== Fuca2 (Plasma alpha-L-fucosidase), Mus musculus ==

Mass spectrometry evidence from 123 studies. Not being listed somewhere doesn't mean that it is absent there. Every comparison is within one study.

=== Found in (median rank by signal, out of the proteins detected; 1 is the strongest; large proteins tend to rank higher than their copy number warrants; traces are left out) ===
urine; rank 350 of 620 (4 studies, 140 to 420)
colon (Mus musculus with Citrobacter rodentium); rank 1100 of 4700 (1 study)
podocytes; rank 1600 of 7400 (1 study)
cerebrospinal fluid; rank 990 of 1900 (3 studies, 730 to 1200)
colon epithelial cells; rank 1700 of 5800 (4 studies, 1100 to 2000)
intestinal epithelial cells; rank 2000 of 7300 (1 study)
B16 cells; rank 1800 of 5600 (1 study)
colon epithelium (Mus musculus with Citrobacter rodentium); rank 2000 of 6300 (1 study)
cardiomyocytes; rank 2100 of 5800 (2 studies, 1900 to 2300)
intestine; rank 2400 of 7600 (3 studies, 2100 to 3200)
blood basophils; rank 1800 of 3700 (1 study)
testis; rank 2900 of 9500 (2 studies, 1700 to 4200)
sperm; rank 1900 of 4200 (1 study)
large intestine; rank 2600 of 7300 (1 study)
fibroblasts; rank 2700 of 7900 (1 study)
spinal cord macrophages; rank 2800 of 8400 (1 study)
lung fibroblasts; rank 2600 of 7100 (1 study)
cultured microglia; rank 2700 of 7000 (1 study)
jejunum; rank 3000 of 7600 (2 studies, 2200 to 3800)
Paneth cells (Mus musculus with Salmonella enterica); rank 2300 of 4600 (1 study)
small intestine epithelium; rank 2200 of 4200 (2 studies, 2000 to 2400)
calvarial osteoblasts; rank 2400 of 4800 (1 study)
forebrain; rank 3100 of 7600 (1 study)
Paneth cells; rank 2400 of 4600 (1 study)
gastric epithelial cells; rank 2400 of 4400 (1 study)
colon; rank 3400 of 8200 (4 studies, 1600 to 4300)
cortex; rank 3100 of 6700 (1 study)
brain endothelial cells; rank 3000 of 6400 (2 studies, 2600 to 3500)
small intestine; rank 3200 of 6900 (1 study)
cecum; rank 2600 of 4200 (1 study)
skin fibroblasts; rank 3000 of 5400 (1 study)
kidney; rank 3300 of 6600 (13 studies, middle half 3100 to 3700)
proximal colon; rank 3200 of 5900 (1 study)
BV-2 cells; rank 3700 of 8100 (1 study)
glomeruli; rank 4100 of 9700 (1 study)
bone marrow-derived macrophages; rank 3400 of 6300 (5 studies, 2100 to 3800)
pancreatic islets; rank 3900 of 8500 (2 studies, 3500 to 4400)
preosteoclasts; rank 3200 of 5600 (1 study)
B cells; rank 3800 of 7500 (1 study)
MIN6 cells; rank 4100 of 8300 (1 study)
GT1-7 cells; rank 2900 of 4200 (1 study)
embryonic fibroblasts; rank 4000 of 7600 (4 studies, 3700 to 5000)
primary neurons; rank 4400 of 9200 (1 study)
heart; rank 3500 of 5600 (4 studies, 3000 to 4600)
blood myeloid cells; rank 3600 of 6000 (1 study)
distal colon; rank 3600 of 6000 (1 study)
left ventricle; rank 3300 of 5100 (2 studies, 3300 to 3400)
immortalized bone marrow-derived macrophages; rank 3300 of 4900 (1 study)
pancreas; rank 4200 of 7900 (1 study)
MutuDC cells; rank 3800 of 6400 (1 study)
activated splenocytes; rank 3400 of 5000 (1 study)
microglia; rank 4100 of 7200 (4 studies, 2400 to 5000)
T cells; rank 4200 of 7400 (1 study)
ML-1 cells; rank 4200 of 7000 (1 study)
astrocytes; rank 4200 of 6800 (2 studies, 4100 to 4400)
B16-F10 cells; rank 4400 of 7400 (1 study)
stomach; rank 4600 of 8000 (2 studies, 3900 to 5300)
ileum; rank 4100 of 6100 (1 study)
N9 microglia; rank 4300 of 6300 (1 study)
hepatoma cells; rank 5000 of 8600 (1 study)
cortical astrocytes; rank 4400 of 6500 (1 study)
pancreatic cancer cells; rank 4600 of 7100 (1 study)
lung; rank 5200 of 8800 (4 studies, 3800 to 6300)
kidney tubules; rank 4500 of 6600 (1 study)
IMG microglial cells; rank 4900 of 7300 (1 study)
Th2 cells; rank 5000 of 7200 (1 study)
thalamus; rank 5600 of 8800 (1 study)
striatum; rank 5900 of 8800 (1 study)
brain; rank 6700 of 10000 (2 studies, 6400 to 6900)

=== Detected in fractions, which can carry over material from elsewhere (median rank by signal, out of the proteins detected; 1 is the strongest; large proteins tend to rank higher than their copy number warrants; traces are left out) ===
8661 pancreatic cancer cells, culture medium; rank 400 of 2600 (1 study)
brain endothelial cells, extracellular vesicles; rank 800 of 4900 (1 study)
bone marrow, membranes; rank 1900 of 8900 (1 study)

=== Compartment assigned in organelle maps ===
lysosome (UniProt gives secreted); E14TG2a cells

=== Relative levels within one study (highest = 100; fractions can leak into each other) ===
cultured microglia 100, BV-2 cells 42, microglia 20
kidney 100, brain 18, liver 17
large intestine 100, kidney 52, heart 49, small intestine 48, down to brain 18
fractions of 4T1 cells: motile vesicles 100, blebbisomes 56, 2800 g pellet 51, small extracellular vesicles 27, down to large extracellular vesicles 25

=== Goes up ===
TLR9 ligand added vs none, in wild-type B cells stimulated with anti-IgM and anti-CD40, in splenic CD23+ B cells from mice, purified and stimulated in vitro: 1.5× (n=4)
TLR9 ligand added vs none, in Rock1 knockout B cells stimulated with anti-IgM and anti-CD40, in splenic CD23+ B cells from mice, purified and stimulated in vitro: 1.5× (n=4)
anti-IgM + anti-CD40 + IL-4 (40 h) vs naive, in B cells purified from lymph nodes of adult C57BL/6 mice: quantified only in IgM + CD40 + IL-4 (n=3)
anti-IgM + IL-4 (40 h) vs naive, in B cells purified from lymph nodes of adult C57BL/6 mice: quantified only in IgM + IL-4 (n=3)
germline Ucp1 knockout vs wild type, in brown adipose tissue of adult mice: 1.5× (n=8)
pexidartinib (PLX3397) microglia depletion vs untreated control, in cerebrospinal fluid of 3-month-old C57BL/6J mice: 1.7× (n=9)
CYLD-deficient vs wild-type, day 3 of reprogramming, in mouse embryonic fibroblasts and early iPSC colonies during reprogramming with Yamanaka factors: 2.1× (n=3)
day 4 neutrophils vs day 0 progenitors, control cells, in neutrophils differentiated from mouse Hoxb8 cells for 4 days vs mouse Hoxb8 cell-derived progenitors, before differentiation: 2.2× (n=3)
Pam3CSK4 (100 ng/mL, 6 h) vs untreated, in immortalized bone-marrow-derived macrophages from mice: 2.9× (n=3)
Pam3CSK4 priming then transfected Kdo2-lipid A vs untreated, in immortalized bone-marrow-derived macrophages from mice: 2× (n=3)
Pam3CSK4 priming then transfected lipid IVa vs untreated, in immortalized bone-marrow-derived macrophages from mice: 2.5× (n=3)
high-fat diet, L-NAME and chronic hypoxia vs standard chow diet, in left ventricle of adult mice: 1.6× (n=5)
450 mOsm/l medium vs 350 mOsm/l control, both at 37 °C, in quiescent primary lung fibroblasts from mice, grown to confluence in culture: 1.3× (n=2)
IL-4 vs untreated, in cultured primary mouse mast cells: 1.7× (n=4)
osmotic stress (sucrose 450 mosm/L, 24 h) vs control medium, both mock transfected, in mouse embryonic fibroblast (MEF) cells: quantified only in mock osmotic (n=5)
Cln3Δex7/8 homozygous vs control, at 12 months of age, in acutely isolated (CD11b MACS) microglia from mice: 1.7× (n=4)
beta-cell Vps41 knockout vs floxed control, in pancreatic islets of female mice: 3.4× (n=3)
chronic hypoxia vs standard chow diet (normoxia), in right ventricle of adult mice: 1.6× (n=4)
HDAC1 knockout vs wild type, under classical Th2 polarisation, in in vitro polarised CD4+ T cells from spleen and lymph nodes of mice: 1.4× (n=4)

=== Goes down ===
trametinib plus nintedanib (3 days) vs untreated, in secreted proteins in concentrated culture supernatant of mouse 9091 pancreatic cancer cells: 3.5× (n=3)
trametinib plus nintedanib (7 days) vs untreated, in secreted proteins in concentrated culture supernatant of mouse 9091 pancreatic cancer cells: 3.6× (n=3)
Compound 27 Elovl1 inhibitor (7 days) vs vehicle, in membrane fraction of bone marrow cells from INR leukemic mice co-cultured with bone marrow endothelial cells: 2.4× (n=3)
LPS (24 h) vs untreated, in wild type cells, in immortalized adult-derived mouse microglial (IMG) cells: 1.5× (n=3)
LPS (24 h) vs untreated, in immortalized mouse macrophages (wild type): 3× (n=3)
Coxiella burnetii infection vs uninfected, in extracellular vesicles from J774 mouse macrophage cultures: 1.6×
sepsis-associated acute kidney injury vs sepsis without kidney injury, both 24 h after LPS, in kidney of adult male C57BL/6 mice: 1.7× (n=6)
CGI-58 ASO vs control ASO, both on CDAHFD, in liver of mice fed a choline-deficient, L-amino acid-defined, high-fat diet: 2.4× (n=6)
Cideb ASO vs control ASO, both on CDAHFD, in liver of mice fed a choline-deficient, L-amino acid-defined, high-fat diet: 2.1× (n=6)
32 °C vs 37 °C, both in 350 mOsm/l medium, in quiescent primary lung fibroblasts from mice, grown to confluence in culture: 1.5× (n=2)
CpG vs mock, in MutuDC dendritic cell line from mouse: 2.2× (n=3)
Pkp2 conditional knockout vs control, in right ventricle of mice: 1.3× (n=5)

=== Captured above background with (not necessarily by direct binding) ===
LysoTag lysosome IP vs mock IP, wild-type VPS35, in anti-HA pull-downs from immortalized mouse embryonic fibroblasts: 34× (n=6)
LysoTag lysosome IP vs mock IP, VPS35 D620N, in anti-HA pull-downs from immortalized mouse embryonic fibroblasts: 74× (n=6)
LysoTag lysosome IP vs mock IP, in anti-HA pull-downs from homozygous VPS35 D620N knock-in mouse embryonic fibroblasts: 18× (n=6)
TMEM192-3xHA Lyso-IP vs TMEM192-2xFlag control IP, in lysosomal immunoprecipitates from doxycycline-inducible Cas9 mouse embryonic fibroblasts expressing TMEM192 tags: 4.2× (n=4)
TMEM192-3xHA anti-HA LysoIP vs untagged background, cells without human APOE, in anti-HA lysosome immunoprecipitates from mouse Neuro-2a neuroblastoma cells: 12× (n=3)
TMEM192-3xHA anti-HA LysoIP vs untagged background, cells expressing human APOE3, in anti-HA lysosome immunoprecipitates from mouse Neuro-2a neuroblastoma cells: 13× (n=3)
TMEM192-3xHA anti-HA LysoIP vs untagged background, cells expressing human APOE4, in anti-HA lysosome immunoprecipitates from mouse Neuro-2a neuroblastoma cells: 13× (n=3)

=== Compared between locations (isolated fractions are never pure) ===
MoVes vs small EVs, in extracellular vesicles from mouse 4T1 breast cancer cells: 4.1× higher (n=3)
MoVes vs large EVs, in extracellular vesicles from mouse 4T1 breast cancer cells: 3.5× higher (n=3)
kidney vs brain, in Mus musculus: 5.5× higher (n=2)
Lgr5-high cells vs Lgr5-low cells, in Mus musculus: 1.9× higher (n=12)
pDC vs cDC1, in Mus musculus: quantified only in cDC1 (n=4)